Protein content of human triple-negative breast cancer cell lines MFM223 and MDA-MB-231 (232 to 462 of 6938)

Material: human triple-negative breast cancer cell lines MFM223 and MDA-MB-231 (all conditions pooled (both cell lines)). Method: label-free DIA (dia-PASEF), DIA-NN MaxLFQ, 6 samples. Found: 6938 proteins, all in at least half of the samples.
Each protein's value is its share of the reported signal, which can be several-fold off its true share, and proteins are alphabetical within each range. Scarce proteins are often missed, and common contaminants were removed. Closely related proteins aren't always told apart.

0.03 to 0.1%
{"Gene": "AARS1", "Protein id": "P49588", "Name": "Alanine--tRNA ligase, cytoplasmic"}
{"Gene": "ACSF2", "Protein id": "Q96CM8", "Name": "Medium-chain acyl-CoA ligase ACSF2, mitochondrial"}
{"Gene": "ACTN1", "Protein id": "P12814", "Name": "Alpha-actinin-1"}
{"Gene": "ACTR2", "Protein id": "P61160", "Name": "Actin-related protein 2"}
{"Gene": "ACTR3", "Protein id": "P61158", "Name": "Actin-related protein 3"}
{"Gene": "AGRN", "Protein id": "O00468", "Name": "Agrin"}
{"Gene": "AIMP1", "Protein id": "Q12904", "Name": "Aminoacyl tRNA synthase complex-interacting multifunctional protein 1"}
{"Gene": "AKR1B1", "Protein id": "P15121", "Name": "Aldo-keto reductase family 1 member B1"}
{"Gene": "ALDH3A2", "Protein id": "P51648", "Name": "Aldehyde dehydrogenase family 3 member A2"}
{"Gene": "ANXA6", "Protein id": "P08133", "Name": "Annexin A6"}
{"Gene": "ARCN1", "Protein id": "P48444", "Name": "Coatomer subunit delta"}
{"Gene": "ARPC1B", "Protein id": "O15143", "Name": "Actin-related protein 2/3 complex subunit 1B"}
{"Gene": "ARPC4", "Protein id": "P59998", "Name": "Actin-related protein 2/3 complex subunit 4"}
{"Gene": "ARPC5", "Protein id": "O15511", "Name": "Actin-related protein 2/3 complex subunit 5"}
{"Gene": "ATP2A2", "Protein id": "P16615", "Name": "Sarcoplasmic/endoplasmic reticulum calcium ATPase 2"}
{"Gene": "ATP5MG", "Protein id": "O75964", "Name": "ATP synthase F(0) complex subunit g, mitochondrial"}
{"Gene": "CAND1", "Protein id": "Q86VP6", "Name": "Cullin-associated NEDD8-dissociated protein 1"}
{"Gene": "CAP1", "Protein id": "Q01518", "Name": "Adenylyl cyclase-associated protein 1"}
{"Gene": "CAPG", "Protein id": "P40121", "Name": "Macrophage-capping protein"}
{"Gene": "CAPNS1", "Protein id": "P04632", "Name": "Calpain small subunit 1"}
{"Gene": "CAPZA1", "Protein id": "P52907", "Name": "F-actin-capping protein subunit alpha-1"}
{"Gene": "CAPZB", "Protein id": "P47756", "Name": "F-actin-capping protein subunit beta"}
{"Gene": "CAV1", "Protein id": "Q03135", "Name": "Caveolin-1"}
{"Gene": "CBR1", "Protein id": "P16152", "Name": "Carbonyl reductase [NADPH] 1"}
{"Gene": "CCDC124", "Protein id": "Q96CT7", "Name": "Coiled-coil domain-containing protein 124"}
{"Gene": "CCT4", "Protein id": "P50991", "Name": "T-complex protein 1 subunit delta"}
{"Gene": "CCT6A", "Protein id": "P40227", "Name": "T-complex protein 1 subunit zeta"}
{"Gene": "CCT7", "Protein id": "Q99832", "Name": "T-complex protein 1 subunit eta"}
{"Gene": "CD151", "Protein id": "P48509", "Name": "CD151 antigen"}
{"Gene": "CD44", "Protein id": "P16070", "Name": "CD44 antigen"}
{"Gene": "CKAP4", "Protein id": "Q07065", "Name": "Cytoskeleton-associated protein 4"}
{"Gene": "CLTB", "Protein id": "P09497", "Name": "Clathrin light chain B"}
{"Gene": "CNN2", "Protein id": "Q99439", "Name": "Calponin-2"}
{"Gene": "COPA", "Protein id": "P53621", "Name": "Coatomer subunit alpha"}
{"Gene": "COPB1", "Protein id": "P53618", "Name": "Coatomer subunit beta"}
{"Gene": "COPE", "Protein id": "O14579", "Name": "Coatomer subunit epsilon"}
{"Gene": "COPG1", "Protein id": "Q9Y678", "Name": "Coatomer subunit gamma-1"}
{"Gene": "COPZ1", "Protein id": "P61923", "Name": "Coatomer subunit zeta-1"}
{"Gene": "CPNE1", "Protein id": "Q99829", "Name": "Copine-1"}
{"Gene": "CPSF6", "Protein id": "Q16630", "Name": "Cleavage and polyadenylation specificity factor subunit 6"}
{"Gene": "CRABP2", "Protein id": "P29373", "Name": "Cellular retinoic acid-binding protein 2"}
{"Gene": "CTSD", "Protein id": "P07339", "Name": "Cathepsin D"}
{"Gene": "DAD1", "Protein id": "P61803", "Name": "Dolichyl-diphosphooligosaccharide--protein glycosyltransferase subunit DAD1"}
{"Gene": "DARS1", "Protein id": "P14868", "Name": "Aspartate--tRNA ligase, cytoplasmic"}
{"Gene": "DBI", "Protein id": "P07108", "Name": "Acyl-CoA-binding protein"}
{"Gene": "DDOST", "Protein id": "P39656", "Name": "Dolichyl-diphosphooligosaccharide--protein glycosyltransferase 48 kDa subunit"}
{"Gene": "DDX21", "Protein id": "Q9NR30", "Name": "Nucleolar RNA helicase 2"}
{"Gene": "DDX5", "Protein id": "P17844", "Name": "Probable ATP-dependent RNA helicase DDX5"}
{"Gene": "DEK", "Protein id": "P35659", "Name": "Protein DEK"}
{"Gene": "DHX9", "Protein id": "Q08211", "Name": "ATP-dependent RNA helicase A"}
{"Gene": "DSTN", "Protein id": "P60981", "Name": "Destrin"}
{"Gene": "DTL", "Protein id": "Q9NZJ0", "Name": "Denticleless protein homolog"}
{"Gene": "DYNC1H1", "Protein id": "Q14204", "Name": "Cytoplasmic dynein 1 heavy chain 1"}
{"Gene": "DYNC1LI1", "Protein id": "Q9Y6G9", "Name": "Cytoplasmic dynein 1 light intermediate chain 1"}
{"Gene": "EBP", "Protein id": "Q15125", "Name": "3-beta-hydroxysteroid-Delta(8),Delta(7)-isomerase"}
{"Gene": "EFHD2", "Protein id": "Q96C19", "Name": "EF-hand domain-containing protein D2"}
{"Gene": "EHD1", "Protein id": "Q9H4M9", "Name": "EH domain-containing protein 1"}
{"Gene": "EIF1AX", "Protein id": "P47813", "Name": "Eukaryotic translation initiation factor 1A, X-chromosomal"}
{"Gene": "EIF2S1", "Protein id": "P05198", "Name": "Eukaryotic translation initiation factor 2 subunit 1"}
{"Gene": "EIF3B", "Protein id": "P55884", "Name": "Eukaryotic translation initiation factor 3 subunit B"}
{"Gene": "EIF3E", "Protein id": "P60228", "Name": "Eukaryotic translation initiation factor 3 subunit E"}
{"Gene": "EIF3G", "Protein id": "O75821", "Name": "Eukaryotic translation initiation factor 3 subunit G"}
{"Gene": "EIF3H", "Protein id": "O15372", "Name": "Eukaryotic translation initiation factor 3 subunit H"}
{"Gene": "EIF3I", "Protein id": "Q13347", "Name": "Eukaryotic translation initiation factor 3 subunit I"}
{"Gene": "EIF3J", "Protein id": "O75822", "Name": "Eukaryotic translation initiation factor 3 subunit J"}
{"Gene": "EIF3K", "Protein id": "Q9UBQ5", "Name": "Eukaryotic translation initiation factor 3 subunit K"}
{"Gene": "EIF4A3", "Protein id": "P38919", "Name": "Eukaryotic initiation factor 4A-III"}
{"Gene": "EIF4B", "Protein id": "P23588", "Name": "Eukaryotic translation initiation factor 4B"}
{"Gene": "EIF4E", "Protein id": "P06730", "Name": "Eukaryotic translation initiation factor 4E"}
{"Gene": "EIF4G1", "Protein id": "Q04637", "Name": "Eukaryotic translation initiation factor 4 gamma 1"}
{"Gene": "EIF6", "Protein id": "P56537", "Name": "Eukaryotic translation initiation factor 6"}
{"Gene": "ELAVL1", "Protein id": "Q15717", "Name": "ELAV-like protein 1"}
{"Gene": "ELOC", "Protein id": "Q15369", "Name": "Elongin-C"}
{"Gene": "EPCAM", "Protein id": "P16422", "Name": "Epithelial cell adhesion molecule"}
{"Gene": "ERLIN2", "Protein id": "O94905", "Name": "Erlin-2"}
{"Gene": "ERO1A", "Protein id": "Q96HE7", "Name": "ERO1-like protein alpha"}
{"Gene": "FAH", "Protein id": "P16930", "Name": "Fumarylacetoacetase"}
{"Gene": "FASN", "Protein id": "P49327", "Name": "Fatty acid synthase"}
{"Gene": "FAU", "Protein id": "P62861", "Name": "Ubiquitin-like FUBI-ribosomal protein eS30 fusion protein"}
{"Gene": "FH", "Protein id": "P07954", "Name": "Fumarate hydratase, mitochondrial"}
{"Gene": "FKBP3", "Protein id": "Q00688", "Name": "Peptidyl-prolyl cis-trans isomerase FKBP3"}
{"Gene": "FKBP4", "Protein id": "Q02790", "Name": "Peptidyl-prolyl cis-trans isomerase FKBP4"}
{"Gene": "FUBP1", "Protein id": "Q96AE4", "Name": "Far upstream element-binding protein 1"}
{"Gene": "FUS", "Protein id": "P35637", "Name": "RNA-binding protein FUS"}
{"Gene": "G3BP1", "Protein id": "Q13283", "Name": "Ras GTPase-activating protein-binding protein 1"}
{"Gene": "GARS1", "Protein id": "P41250", "Name": "Glycine--tRNA ligase"}
{"Gene": "GHITM", "Protein id": "Q9H3K2", "Name": "Growth hormone-inducible transmembrane protein"}
{"Gene": "GLO1", "Protein id": "Q04760", "Name": "Lactoylglutathione lyase"}
{"Gene": "GMPS", "Protein id": "P49915", "Name": "GMP synthase [glutamine-hydrolyzing]"}
{"Gene": "GNB2", "Protein id": "P62879", "Name": "Guanine nucleotide-binding protein G(I)/G(S)/G(T) subunit beta-2"}
{"Gene": "HK1", "Protein id": "P19367", "Name": "Hexokinase-1"}
{"Gene": "HK2", "Protein id": "P52789", "Name": "Hexokinase-2"}
{"Gene": "HM13", "Protein id": "Q8TCT9", "Name": "Signal peptide peptidase"}
{"Gene": "HNRNPAB", "Protein id": "Q99729", "Name": "Heterogeneous nuclear ribonucleoprotein A/B"}
{"Gene": "HNRNPD", "Protein id": "Q14103", "Name": "Heterogeneous nuclear ribonucleoprotein D0"}
{"Gene": "HNRNPL", "Protein id": "P14866", "Name": "Heterogeneous nuclear ribonucleoprotein L"}
{"Gene": "HNRNPR", "Protein id": "O43390", "Name": "Heterogeneous nuclear ribonucleoprotein R"}
{"Gene": "HSD17B10", "Protein id": "Q99714", "Name": "3-hydroxyacyl-CoA dehydrogenase type-2"}
{"Gene": "HSD17B4", "Protein id": "P51659", "Name": "Peroxisomal multifunctional enzyme type 2"}
{"Gene": "HSPB1", "Protein id": "P04792", "Name": "Heat shock protein beta-1"}
{"Gene": "HYOU1", "Protein id": "Q9Y4L1", "Name": "Hypoxia up-regulated protein 1"}
{"Gene": "IDH1", "Protein id": "O75874", "Name": "Isocitrate dehydrogenase [NADP] cytoplasmic"}
{"Gene": "ILF3", "Protein id": "Q12906", "Name": "Interleukin enhancer-binding factor 3"}
{"Gene": "ITGB1", "Protein id": "P05556", "Name": "Integrin beta-1"}
{"Gene": "KPNB1", "Protein id": "Q14974", "Name": "Importin subunit beta-1"}
{"Gene": "LASP1", "Protein id": "Q14847", "Name": "LIM and SH3 domain protein 1"}
{"Gene": "LMAN2", "Protein id": "Q12907", "Name": "Vesicular integral-membrane protein VIP36"}
{"Gene": "LMNB1", "Protein id": "P20700", "Name": "Lamin-B1"}
{"Gene": "LMNB2", "Protein id": "Q03252", "Name": "Lamin-B2"}
{"Gene": "LRPPRC", "Protein id": "P42704", "Name": "Leucine-rich PPR motif-containing protein, mitochondrial"}
{"Gene": "LRRC59", "Protein id": "Q96AG4", "Name": "Leucine-rich repeat-containing protein 59"}
{"Gene": "MAP4", "Protein id": "P27816", "Name": "Microtubule-associated protein 4"}
{"Gene": "MAPRE1", "Protein id": "Q15691", "Name": "Microtubule-associated protein RP/EB family member 1"}
{"Gene": "MATR3", "Protein id": "P43243", "Name": "Matrin-3"}
{"Gene": "MDH1", "Protein id": "P40925", "Name": "Malate dehydrogenase, cytoplasmic"}
{"Gene": "MSN", "Protein id": "P26038", "Name": "Moesin"}
{"Gene": "MTHFD1", "Protein id": "P11586", "Name": "C-1-tetrahydrofolate synthase, cytoplasmic"}
{"Gene": "MYADM", "Protein id": "Q96S97", "Name": "Myeloid-associated differentiation marker"}
{"Gene": "MYL6", "Protein id": "P60660", "Name": "Myosin light polypeptide 6"}
{"Gene": "MYOF", "Protein id": "Q9NZM1", "Name": "Myoferlin"}
{"Gene": "NAMPT", "Protein id": "P43490", "Name": "Nicotinamide phosphoribosyltransferase"}
{"Gene": "NANS", "Protein id": "Q9NR45", "Name": "N-acetylneuraminate-9-phosphate synthase"}
{"Gene": "NAP1L4", "Protein id": "Q99733", "Name": "Nucleosome assembly protein 1-like 4"}
{"Gene": "NONO", "Protein id": "Q15233", "Name": "Non-POU domain-containing octamer-binding protein"}
{"Gene": "NQO1", "Protein id": "P15559", "Name": "NAD(P)H dehydrogenase [quinone] 1"}
{"Gene": "PABPC1", "Protein id": "P11940", "Name": "Polyadenylate-binding protein 1"}
{"Gene": "PABPC4", "Protein id": "Q13310", "Name": "Polyadenylate-binding protein 4"}
{"Gene": "PCP4", "Protein id": "P48539", "Name": "Calmodulin regulator protein PCP4"}
{"Gene": "PDAP1", "Protein id": "Q13442", "Name": "28 kDa heat- and acid-stable phosphoprotein"}
{"Gene": "PDCD6IP", "Protein id": "Q8WUM4", "Name": "Programmed cell death 6-interacting protein"}
{"Gene": "PDIA4", "Protein id": "P13667", "Name": "Protein disulfide-isomerase A4"}
{"Gene": "PEA15", "Protein id": "Q15121", "Name": "Astrocytic phosphoprotein PEA-15"}
{"Gene": "PFKP", "Protein id": "Q01813", "Name": "ATP-dependent 6-phosphofructokinase, platelet type"}
{"Gene": "PGD", "Protein id": "P52209", "Name": "6-phosphogluconate dehydrogenase, decarboxylating"}
{"Gene": "PHB2", "Protein id": "Q99623", "Name": "Prohibitin-2"}
{"Gene": "PLIN3", "Protein id": "O60664", "Name": "Perilipin-3"}
{"Gene": "PLPBP", "Protein id": "O94903", "Name": "Pyridoxal phosphate homeostasis protein"}
{"Gene": "POP1", "Protein id": "Q99575", "Name": "Ribonucleases P/MRP protein subunit POP1"}
{"Gene": "PPP1CA", "Protein id": "P62136", "Name": "Serine/threonine-protein phosphatase PP1-alpha catalytic subunit"}
{"Gene": "PPP2CA", "Protein id": "P67775", "Name": "Serine/threonine-protein phosphatase 2A catalytic subunit alpha isoform"}
{"Gene": "PPP2R1A", "Protein id": "P30153", "Name": "Serine/threonine-protein phosphatase 2A 65 kDa regulatory subunit A alpha isoform"}
{"Gene": "PSMA1", "Protein id": "P25786", "Name": "Proteasome subunit alpha type-1"}
{"Gene": "PSMA3", "Protein id": "P25788", "Name": "Proteasome subunit alpha type-3"}
{"Gene": "PSMA4", "Protein id": "P25789", "Name": "Proteasome subunit alpha type-4"}
{"Gene": "PSMA5", "Protein id": "P28066", "Name": "Proteasome subunit alpha type-5"}
{"Gene": "PSMA6", "Protein id": "P60900", "Name": "Proteasome subunit alpha type-6"}
{"Gene": "PSMB2", "Protein id": "P49721", "Name": "Proteasome subunit beta type-2"}
{"Gene": "PSMB6", "Protein id": "P28072", "Name": "Proteasome subunit beta type-6"}
{"Gene": "PSMC1", "Protein id": "P62191", "Name": "26S proteasome regulatory subunit 4"}
{"Gene": "PSMC2", "Protein id": "P35998", "Name": "26S proteasome regulatory subunit 7"}
{"Gene": "PSMC3", "Protein id": "P17980", "Name": "26S proteasome regulatory subunit 6A"}
{"Gene": "PSMC4", "Protein id": "P43686", "Name": "26S proteasome regulatory subunit 6B"}
{"Gene": "PSMD13", "Protein id": "Q9UNM6", "Name": "26S proteasome non-ATPase regulatory subunit 13"}
{"Gene": "PSMD14", "Protein id": "O00487", "Name": "26S proteasome non-ATPase regulatory subunit 14"}
{"Gene": "PSMD2", "Protein id": "Q13200", "Name": "26S proteasome non-ATPase regulatory subunit 2"}
{"Gene": "PSMD7", "Protein id": "P51665", "Name": "26S proteasome non-ATPase regulatory subunit 7"}
{"Gene": "PSME2", "Protein id": "Q9UL46", "Name": "Proteasome activator complex subunit 2"}
{"Gene": "PTGES3", "Protein id": "Q15185", "Name": "Prostaglandin E synthase 3"}
{"Gene": "RAB18", "Protein id": "Q9NP72", "Name": "Ras-related protein Rab-18"}
{"Gene": "RAB1A", "Protein id": "P62820", "Name": "Ras-related protein Rab-1A"}
{"Gene": "RAB35", "Protein id": "Q15286", "Name": "Ras-related protein Rab-35"}
{"Gene": "RAB5A", "Protein id": "P20339", "Name": "Ras-related protein Rab-5A"}
{"Gene": "RAB6A", "Protein id": "P20340", "Name": "Ras-related protein Rab-6A"}
{"Gene": "RAD23B", "Protein id": "P54727", "Name": "UV excision repair protein RAD23 homolog B"}
{"Gene": "RALY", "Protein id": "Q9UKM9", "Name": "RNA-binding protein Raly"}
{"Gene": "RAP1A", "Protein id": "P62834", "Name": "Ras-related protein Rap-1A"}
{"Gene": "RBM8A", "Protein id": "Q9Y5S9", "Name": "RNA-binding protein 8A"}
{"Gene": "RBMXL1", "Protein id": "Q96E39", "Name": "RNA binding motif protein, X-linked-like-1"}
{"Gene": "RCN1", "Protein id": "Q15293", "Name": "Reticulocalbin-1"}
{"Gene": "RDX", "Protein id": "P35241", "Name": "Radixin"}
{"Gene": "RPL15", "Protein id": "P61313", "Name": "Large ribosomal subunit protein eL15"}
{"Gene": "RPL23A", "Protein id": "P62750", "Name": "Large ribosomal subunit protein uL23"}
{"Gene": "RPL28", "Protein id": "P46779", "Name": "Large ribosomal subunit protein eL28"}
{"Gene": "RPL3", "Protein id": "P39023", "Name": "Large ribosomal subunit protein uL3"}
{"Gene": "RPL36AL", "Protein id": "Q969Q0", "Name": "Ribosomal protein eL42-like"}
{"Gene": "RPL37A", "Protein id": "P61513", "Name": "Large ribosomal subunit protein eL43"}
{"Gene": "RPL38", "Protein id": "P63173", "Name": "Large ribosomal subunit protein eL38"}
{"Gene": "RPL8", "Protein id": "P62917", "Name": "Large ribosomal subunit protein uL2"}
{"Gene": "RPLP0", "Protein id": "P05388", "Name": "Large ribosomal subunit protein uL10"}
{"Gene": "RPS10", "Protein id": "P46783", "Name": "Small ribosomal subunit protein eS10"}
{"Gene": "RPS11", "Protein id": "P62280", "Name": "Small ribosomal subunit protein uS17"}
{"Gene": "RPS15A", "Protein id": "P62244", "Name": "Small ribosomal subunit protein uS8"}
{"Gene": "RPS28", "Protein id": "P62857", "Name": "Small ribosomal subunit protein eS28"}
{"Gene": "RPS9", "Protein id": "P46781", "Name": "Small ribosomal subunit protein uS4"}
{"Gene": "RUVBL2", "Protein id": "Q9Y230", "Name": "RuvB-like 2"}
{"Gene": "S100A16", "Protein id": "Q96FQ6", "Name": "Protein S100-A16"}
{"Gene": "S100A4", "Protein id": "P26447", "Name": "Protein S100-A4"}
{"Gene": "SAR1A", "Protein id": "Q9NR31", "Name": "Small COPII coat GTPase SAR1A"}
{"Gene": "SAR1B", "Protein id": "Q9Y6B6", "Name": "Small COPII coat GTPase SAR1B"}
{"Gene": "SARNP", "Protein id": "P82979", "Name": "SAP domain-containing ribonucleoprotein"}
{"Gene": "SARS1", "Protein id": "P49591", "Name": "Serine--tRNA ligase, cytoplasmic"}
{"Gene": "SBDS", "Protein id": "Q9Y3A5", "Name": "Ribosome maturation protein SBDS"}
{"Gene": "SEC61B", "Protein id": "P60468", "Name": "Protein transport protein Sec61 subunit beta"}
{"Gene": "SERBP1", "Protein id": "Q8NC51", "Name": "SERPINE1 mRNA-binding protein 1"}
{"Gene": "SF3B2", "Protein id": "Q13435", "Name": "Splicing factor 3B subunit 2"}
{"Gene": "SFN", "Protein id": "P31947", "Name": "14-3-3 protein sigma"}
{"Gene": "SHMT2", "Protein id": "P34897", "Name": "Serine hydroxymethyltransferase, mitochondrial"}
{"Gene": "SLC16A3", "Protein id": "O15427", "Name": "Monocarboxylate transporter 4"}
{"Gene": "SLC25A24", "Protein id": "Q6NUK1", "Name": "Mitochondrial adenyl nucleotide antiporter SLC25A24"}
{"Gene": "SLC3A2", "Protein id": "P08195", "Name": "Amino acid transporter heavy chain SLC3A2"}
{"Gene": "SND1", "Protein id": "Q7KZF4", "Name": "Staphylococcal nuclease domain-containing protein 1"}
{"Gene": "SNRPD1", "Protein id": "P62314", "Name": "Small nuclear ribonucleoprotein Sm D1"}
{"Gene": "SNRPD2", "Protein id": "P62316", "Name": "Small nuclear ribonucleoprotein Sm D2"}
{"Gene": "SNRPE", "Protein id": "P62304", "Name": "Small nuclear ribonucleoprotein E"}
{"Gene": "SRM", "Protein id": "P19623", "Name": "Spermidine synthase"}
{"Gene": "SRSF1", "Protein id": "Q07955", "Name": "Serine/arginine-rich splicing factor 1"}
{"Gene": "SRSF9", "Protein id": "Q13242", "Name": "Serine/arginine-rich splicing factor 9"}
{"Gene": "SSB", "Protein id": "P05455", "Name": "Lupus La protein"}
{"Gene": "SURF4", "Protein id": "O15260", "Name": "Surfeit locus protein 4"}
{"Gene": "SYNCRIP", "Protein id": "O60506", "Name": "Heterogeneous nuclear ribonucleoprotein Q"}
{"Gene": "TALDO1", "Protein id": "P37837", "Name": "Transaldolase"}
{"Gene": "TARS1", "Protein id": "P26639", "Name": "Threonine--tRNA ligase 1, cytoplasmic"}
{"Gene": "TATDN1", "Protein id": "Q6P1N9", "Name": "Deoxyribonuclease TATDN1"}
{"Gene": "TBCB", "Protein id": "Q99426", "Name": "Tubulin-folding cofactor B"}
{"Gene": "TCP1", "Protein id": "P17987", "Name": "T-complex protein 1 subunit alpha"}
{"Gene": "TLN1", "Protein id": "Q9Y490", "Name": "Talin-1"}
{"Gene": "TMED10", "Protein id": "P49755", "Name": "Transmembrane emp24 domain-containing protein 10"}
{"Gene": "TMEM109", "Protein id": "Q9BVC6", "Name": "Voltage-gated monoatomic cation channel TMEM109"}
{"Gene": "TMEM43", "Protein id": "Q9BTV4", "Name": "Transmembrane protein 43"}
{"Gene": "TMX1", "Protein id": "Q9H3N1", "Name": "Thioredoxin-related transmembrane protein 1"}
{"Gene": "TXNDC17", "Protein id": "Q9BRA2", "Name": "Thioredoxin domain-containing protein 17"}
{"Gene": "TXNDC5", "Protein id": "Q8NBS9", "Name": "Thioredoxin domain-containing protein 5"}
{"Gene": "TXNRD1", "Protein id": "Q16881", "Name": "Thioredoxin reductase 1, cytoplasmic"}
{"Gene": "UBE2I", "Protein id": "P63279", "Name": "SUMO-conjugating enzyme UBC9"}
{"Gene": "UBE2M", "Protein id": "P61081", "Name": "NEDD8-conjugating enzyme Ubc12"}
{"Gene": "UBE2N", "Protein id": "P61088", "Name": "Ubiquitin-conjugating enzyme E2 N"}
{"Gene": "VARS1", "Protein id": "P26640", "Name": "Valine--tRNA ligase"}
{"Gene": "VDAC1", "Protein id": "P21796", "Name": "Non-selective voltage-gated ion channel VDAC1"}
{"Gene": "XRCC6", "Protein id": "P12956", "Name": "X-ray repair cross-complementing protein 6"}
{"Gene": "YBX3", "Protein id": "P16989", "Name": "Y-box-binding protein 3"}
{"Gene": "YWHAG", "Protein id": "P61981", "Name": "14-3-3 protein gamma"}